Adenosine kinase (ADK) in Homo sapiens (entries 1 to 248 of 995)

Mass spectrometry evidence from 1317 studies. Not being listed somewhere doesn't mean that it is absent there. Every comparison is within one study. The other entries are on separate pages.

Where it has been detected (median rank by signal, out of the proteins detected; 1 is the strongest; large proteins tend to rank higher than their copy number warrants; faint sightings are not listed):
ES-2 cells | #190 of 4800 (1 study)
NCI-H660 cells | #300 of 9500 (1 study)
limbal epithelial stem cells | #250 of 4100 (1 study)
synovial fibroblasts | #330 of 6000 (1 study)
PC-3 cells | #340 of 5800 (10 studies, middle half 330 to 530)
ME-1 cells | #350 of 5800 (1 study)
SK-BR-3 cells | #360 of 5600 (3 studies, 190 to 740)
placenta barrier model | #420 of 7000 (1 study)
trophoblast stem cells | #360 of 5200 (2 studies, 280 to 440)
skull bone marrow | #340 of 4300 (1 study)
articular chondrocytes | #440 of 7200 (1 study)
CaOV3 cells | #400 of 5000 (1 study)
naive B cells | #320 of 3300 (2 studies, 220 to 430)
SEM cells | #520 of 8100 (1 study)
NCI-H1568 cells | #510 of 7200 (1 study)
differentiated neural progenitor cells | #460 of 5900 (1 study)
hTERT RPE-1 cells | #520 of 7100 (3 studies, 400 to 720)
B cells | #410 of 4400 (2 studies, 370 to 450)
chronic lymphocytic leukemia cells | #380 of 3800 (3 studies, 300 to 1000)
blood | #360 of 3400 (1 study)
H441 cells | #540 of 7600 (3 studies, 350 to 940)
cervical squamous cell carcinoma cells | #500 of 6300 (1 study)
KG-1a cells | #490 of 6000 (1 study)
vertebra bone marrow | #480 of 5400 (1 study)
PC-3 and PC-3M cells | #340 of 2600 (1 study)
bronchial epithelial cells (Homo sapiens with Severe acute respiratory syndrome coronavirus 2) | #480 of 5400 (1 study)
SCC61 cells | #380 of 3300 (1 study)
KCNR cells | #620 of 8700 (1 study)
Kasumi-1 cells | #450 of 4500 (3 studies, 440 to 810)
prostate tumor orthograft (Homo sapiens with Mus musculus) | #370 of 3000 (1 study)
SCaBER cells | #500 of 5400 (1 study)
HEK293T cells (Homo sapiens with Severe acute respiratory syndrome coronavirus 2) | #490 of 5200 (1 study)
WaGa cells (Homo sapiens with Merkel cell polyomavirus) | #440 of 4200 (1 study)
NIH:OVCAR-3 cells | #480 of 4900 (1 study)
A1847 cells | #460 of 4400 (1 study)
bronchial epithelial cells (Homo sapiens with Severe acute respiratory syndrome-related coronavirus) | #510 of 5400 (1 study)
PeTa cells | #430 of 3700 (1 study)
EOL-1 cells | #540 of 5900 (1 study)
DU145 cells | #560 of 6200 (2 studies, 370 to 760)
NALM-6 cells | #650 of 8100 (1 study)
SKM-1 cells | #560 of 6000 (1 study)
PSN1 cells | #680 of 8900 (1 study)
HBEC3-KT cells | #490 of 4600 (1 study)
NCI-H1975 cells | #540 of 5500 (2 studies, 520 to 560)
T47D cells | #480 of 4300 (8 studies, middle half 380 to 820)
TEX cells | #610 of 6800 (1 study)
OECM-1 cells | #610 of 6700 (1 study)
Flp-In T-REx 293 cells | #700 of 8300 (1 study)
MDA-MB-231-LM2 cells | #570 of 5600 (1 study)
NB4 cells | #540 of 4900 (2 studies, 540 to 550)
CFPAC-1 cells | #360 of 2200 (2 studies, 300 to 420)
MM6 cells | #600 of 5900 (1 study)
Caco-2 cells | #550 of 4900 (6 studies, 290 to 1100)
NB1 cells | #720 of 8300 (2 studies, 680 to 760)
jejunal enteroids | #650 of 6700 (1 study)
BLM cells | #700 of 7700 (1 study)
OVSAHO cells | #560 of 5000 (1 study)
SW620 cells | #570 of 5000 (6 studies, 360 to 1000)
PL45 cells | #400 of 2500 (1 study)
PL-21 cells | #610 of 5700 (1 study)
RPE1 cells | #500 of 3800 (4 studies, 430 to 670)
JeKo-1 cells | #610 of 5500 (1 study)
A431 cells | #640 of 6200 (4 studies, 550 to 2500)
pancreatic stroma | #370 of 2000 (1 study)
PLB-985 cells | #630 of 5900 (1 study)
A431/CCKBR cells | #490 of 3500 (1 study)
Mono-Mac-6 cells | #640 of 6000 (1 study)
pelvis bone marrow | #620 of 5500 (1 study)
lymphoma cell lines | #810 of 9100 (1 study)
SIG-M5 cells | #650 of 5800 (1 study)
THP-1 macrophages (Homo sapiens with Vaccinia virus) | #720 of 7200 (1 study)
MDA-MB-468 cells | #640 of 5600 (5 studies, 570 to 980)
BT-549 cells | #660 of 5900 (4 studies, 510 to 1300)
MKL-1 cells (Homo sapiens with Merkel cell polyomavirus) | #540 of 3900 (1 study)
OCI-AML3 cells | #580 of 4300 (3 studies, 490 to 600)
epidermal keratinocytes | #440 of 2600 (2 studies, 360 to 530)
tumor interstitial fluid | #330 of 1400 (2 studies, 270 to 400)
low-grade serous ovarian carcinoma cell lines | #660 of 5500 (1 study)
KG-1 cells | #700 of 6000 (1 study)
Panc 10.05 cells | #670 of 5500 (1 study)
Mast97 cells | #850 of 8700 (1 study)
Caco-2 cells (Homo sapiens with Severe acute respiratory syndrome coronavirus 2) | #650 of 5100 (4 studies, 530 to 860)
JSQ-3 cells | #520 of 3300 (1 study)
MV4-11 cells | #740 of 6300 (6 studies, 440 to 1500)
dental pulp stem cells | #610 of 4400 (1 study)
OVCAR-8 cells | #720 of 6000 (3 studies, 560 to 830)
HFFF-TERT fibroblasts (Homo sapiens with human cytomegalovirus) | #710 of 5800 (1 study)
RS4;11 cells | #720 of 5800 (1 study)
LM2 cells | #820 of 7400 (1 study)
MFM223 and MDA-MB-231 cells | #790 of 6900 (1 study)
U1 cells (Homo sapiens with Human immunodeficiency virus 1) | #770 of 6400 (1 study)
SQ20B cells | #540 of 3200 (1 study)
liver | #660 of 4700 (20 studies, middle half 600 to 780)
OCI-AML2 cells | #700 of 5200 (2 studies, 620 to 790)
MAST109 cells | #900 of 8700 (1 study)
RC-K8 cells | #860 of 7800 (1 study)
imBMEP-A cells | #580 of 3500 (1 study)
SK-MEL-147 cells | #870 of 8000 (1 study)
Calu-3 cells (Homo sapiens with Severe acute respiratory syndrome coronavirus 2) | #840 of 7400 (4 studies, 300 to 1100)
SD-1 cells | #740 of 5700 (1 study)
ERα-CALUX cells | #670 of 4700 (1 study)
N/TERT keratinocytes | #680 of 4700 (1 study)
OCI-AML5 cells | #760 of 5900 (1 study)
H1792 cells | #540 of 2900 (1 study)
GP2d cells | #780 of 6200 (1 study)
acute myeloid leukemia cells | #650 of 4300 (1 study)
KBM-7 cells | #870 of 7500 (1 study)
urothelial cells | #870 of 7500 (1 study)
tumor-associated macrophages | #690 of 4700 (2 studies, 260 to 1100)
triple-negative breast cancer cells | #480 of 2300 (1 study)
CD4+CCR6+ T cells | #720 of 5000 (1 study)
gingival fibroblasts (Homo sapiens with Human alphaherpesvirus 1) | #740 of 5200 (1 study)
RCC4 cells | #820 of 6300 (1 study)
MCF10A cells | #700 of 4500 (10 studies, middle half 640 to 760)
MOLM-13 cells | #730 of 4800 (4 studies, 350 to 1400)
urothelial cells (Homo sapiens with BK polyomavirus) | #910 of 7500 (1 study)
SaOS-2 cells | #890 of 7000 (1 study)
monocyte-derived mature dendritic cells (Homo sapiens with Human alphaherpesvirus 2) | #670 of 3900 (1 study)
bronchial epithelial cells | #730 of 4600 (2 studies, 560 to 890)
U937 cells | #790 of 5400 (6 studies, 600 to 1700)
LNCaP cells | #770 of 5000 (8 studies, middle half 640 to 1000)
CHME3 cells | #670 of 3800 (1 study)
circulating osteoprogenitor cells | #580 of 2900 (1 study)
leukemic stem/progenitor cells | #970 of 7800 (1 study)
GAMG cells | #920 of 7000 (2 studies, 830 to 1000)
HEL92.1.7 cells | #840 of 5800 (1 study)
HL-60 cells | #680 of 3800 (5 studies, 380 to 1300)
iPSC-derived retinal pigment epithelium | #970 of 7600 (1 study)
cancer cell lines | #930 of 6900 (2 studies, 700 to 1200)
monocyte-derived mature dendritic cells | #700 of 3900 (1 study)
epidermis | #530 of 2300 (3 studies, 410 to 1100)
THP-1 cells (Homo sapiens with Mycobacterium marinum) | #620 of 3100 (1 study)
HaCaT cells | #640 of 3200 (8 studies, middle half 550 to 940)
bile | #510 of 2000 (2 studies, 410 to 620)
HCC1937 cells | #730 of 4100 (1 study)
pancreatic stellate cells | #600 of 2800 (2 studies, 510 to 700)
SW48 cells | #660 of 3400 (1 study)
coronary artery endothelial cells | #790 of 4700 (3 studies, 540 to 930)
SCC13 cells | #760 of 4400 (1 study)
KURAMOCHI cells | #820 of 5100 (1 study)
Capan-2 cells | #570 of 2400 (3 studies, 480 to 570)
memory T cells | #860 of 5500 (1 study)
SET-2 cells | #900 of 5900 (1 study)
SK-N-BE(2) cells | #940 of 6600 (2 studies, 820 to 1100)
mesangial cells | #980 of 6800 (1 study)
IGROV1 cells | #850 of 5200 (1 study)
MCF7 and T47D cells | #1000 of 7400 (1 study)
naive T cells | #870 of 5400 (1 study)
HMEC-1 cells | #690 of 3300 (1 study)
red blood cells | #340 of 800 (4 studies, 250 to 380)
stratum corneum | #710 of 3500 (1 study)
meibomian gland carcinoma cells | #730 of 3800 (1 study)
mature monocyte-derived dendritic cells (Homo sapiens with human herpesvirus 2) | #740 of 3800 (1 study)
mature monocyte-derived dendritic cells | #740 of 3800 (1 study)
mature monocyte-derived dendritic cells (Homo sapiens with human herpesvirus 1) | #740 of 3800 (1 study)
LUHMES cells | #830 of 4700 (2 studies, 810 to 840)
BJ fibroblasts | #600 of 2500 (1 study)
C3A cells | #710 of 3400 (1 study)
OCI-Ly1 cells | #1100 of 7900 (1 study)
Tig120 fibroblasts | #720 of 3500 (1 study)
Panc-1 cells | #910 of 5600 (8 studies, middle half 790 to 1100)
mammary epithelial and breast cancer cell lines | #800 of 4300 (1 study)
HT-29 cells | #1100 of 7500 (5 studies, 610 to 2200)
monocyte-derived mature dendritic cells (Homo sapiens with Human alphaherpesvirus 1) | #760 of 3900 (1 study)
bone marrow mesenchymal progenitor cells | #720 of 3500 (1 study)
BJ-5ta cells | #990 of 6400 (1 study)
cultured breast cell line | #1000 of 6900 (1 study)
RPMI-8226 cells | #970 of 6200 (2 studies, 860 to 1100)
endothelial cells | #810 of 4300 (1 study)
bone marrow mesenchymal stromal cells | #860 of 4800 (2 studies, 570 to 1200)
HFFF-TERT fibroblasts | #1000 of 6900 (2 studies, 620 to 1400)
CD34+ hematopoietic stem/progenitor cells | #1000 of 7000 (1 study)
meninges | #690 of 3100 (1 study)
intestinal epithelial cell monolayers | #920 of 5500 (1 study)
LS180 cells | #1300 of 11000 (1 study)
cartilage chondrocytes | #700 of 3100 (1 study)
primary hepatocytes | #880 of 4900 (3 studies, 590 to 900)
HFFF-TERT fibroblasts (Homo sapiens with Vaccinia virus) | #1000 of 6900 (2 studies, 670 to 1400)
MCF7 cells | #820 of 4200 (36 studies, middle half 600 to 1100)
pelvis | #930 of 5400 (1 study)
gastric tumor tissue immune cells | #510 of 1600 (1 study)
HaCaT cells (Homo sapiens with Human alphaherpesvirus 1) | #960 of 5800 (1 study)
hepatocytes | #760 of 3500 (7 studies, 420 to 1200)
skeletal muscle myotubes | #750 of 3400 (2 studies, 560 to 940)
osteosarcoma cells | #1100 of 7100 (1 study)
cortical organoids | #890 of 4900 (4 studies, 690 to 2200)
LNCaP AI cells | #1100 of 6700 (1 study)
Ewing sarcoma xenograft tumors (Homo sapiens with Mus musculus) | #960 of 5600 (1 study)
A673 cells | #990 of 5900 (2 studies, 920 to 1100)
iPSC-derived astrocytes (Homo sapiens with JC polyomavirus) | #1100 of 7600 (1 study)
gastric tumor stroma | #510 of 1500 (1 study)
lymph node | #590 of 2000 (1 study)
SUM159PT cells | #980 of 5600 (5 studies, 600 to 1100)
kidney tubular epithelial cells | #1300 of 9200 (1 study)
LN-229 cells | #700 of 2900 (1 study)
T24 cells | #880 of 4400 (4 studies, 430 to 1700)
brain endothelial cells | #1200 of 8500 (1 study)
HMy2.C1R cells | #1200 of 7700 (1 study)
liver metastasis | #1100 of 7000 (1 study)
mobilized peripheral blood CD34+ cells | #1200 of 8300 (1 study)
organotypic epidermis | #1100 of 6700 (1 study)
SKOV3-IP1 cells | #1100 of 6300 (1 study)
Hs 766T cells | #660 of 2400 (2 studies, 640 to 670)
BT-474 cells | #1000 of 5800 (4 studies, 660 to 1100)
iPSC-derived neural stem cells (Homo sapiens with Zika virus) | #520 of 1500 (1 study)
hippocampal graft (Homo sapiens with Mus musculus) | #1200 of 7600 (1 study)
THP-1 cells | #940 of 4800 (16 studies, middle half 800 to 1400)
K562 cells | #1100 of 5900 (23 studies, middle half 900 to 1400)
monocyte-derived dendritic cells | #630 of 2100 (1 study)
fibroblasts (Homo sapiens with human cytomegalovirus) | #1100 of 6600 (1 study)
kidney endothelial cells | #1300 of 8500 (1 study)
AsPC-1 cells | #860 of 4000 (3 studies, 860 to 1800)
tear fluid | #710 of 2700 (6 studies, 420 to 830)
MRC-5 cells (Homo sapiens with Simian adenovirus Y25 with Severe acute respiratory syndrome coronavirus 2) | #1100 of 5900 (1 study)
THP-1 macrophages | #870 of 4000 (10 studies, middle half 760 to 1100)
HFF-1 cells | #940 of 4700 (4 studies, 850 to 1000)
WI-38 cells | #690 of 2500 (1 study)
blood neutrophils | #870 of 4000 (7 studies, 430 to 1300)
HPAC cells | #680 of 2400 (3 studies, 640 to 1200)
ocular surface | #550 of 1600 (1 study)
low-grade serous ovarian cancer cells | #810 of 3400 (1 study)
MRC-5 cells | #960 of 4700 (2 studies, 780 to 1100)
HCA2 fibroblasts | #620 of 2000 (1 study)
bone marrow plasma cells | #980 of 4900 (2 studies, 580 to 1400)
Ewing sarcoma cells | #1200 of 7300 (1 study)
fibroblasts (Homo sapiens with Murine respirovirus) | #1200 of 7300 (1 study)
MDA-MB-231 cells | #940 of 4500 (37 studies, middle half 690 to 1100)
Flp-In 293 cells | #1200 of 7700 (1 study)
CCRF-CEM cells | #850 of 3600 (1 study)
iPSC-derived myoblasts | #1100 of 5700 (1 study)
keratinocytes | #900 of 4100 (6 studies, 320 to 1300)
alveolar type 2 epithelial cells | #720 of 2600 (1 study)
H1299 cells | #1200 of 7300 (3 studies, 940 to 1600)
NCI-H2030 cells | #1100 of 5600 (2 studies, 720 to 1400)
U2OS cells | #1000 of 5200 (18 studies, middle half 820 to 1200)
HepaRG cells | #670 of 2200 (3 studies, 660 to 770)
synovial membrane | #1200 of 7000 (1 study)
MOLT-4 cells | #1100 of 5600 (2 studies)
choroid plexus organoids | #1100 of 6300 (1 study)
NBL-S cells | #900 of 3900 (1 study)
skin fibroblasts | #910 of 3900 (8 studies, middle half 760 to 1200)
DKFZ-BT66 cells | #1100 of 5700 (1 study)
neural progenitor cells | #1200 of 6500 (4 studies, 620 to 1600)
ovarian clear cell carcinoma cells | #1100 of 6100 (1 study)
hepatocyte spheroids | #820 of 3200 (3 studies, 550 to 930)
Ramos cells | #980 of 4500 (5 studies, 750 to 1500)
Calu-3 cells | #1300 of 7400 (2 studies, 770 to 1800)
HEK293 Flp-In cells | #1300 of 8400 (1 study)